## Cer 17:0;O3/20:0

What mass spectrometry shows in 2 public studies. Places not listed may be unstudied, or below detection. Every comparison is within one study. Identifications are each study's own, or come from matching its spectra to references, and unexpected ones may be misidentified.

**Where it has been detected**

* ear skin (Mus musculus): 2 studies

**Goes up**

* Spade vs wild type at 8 weeks, in ear skin of mice at 8 weeks of age: 1.8x (n=4)
* Spade vs wild type at 10 weeks, in ear skin of mice at 10 weeks of age: 2.6x (n=3)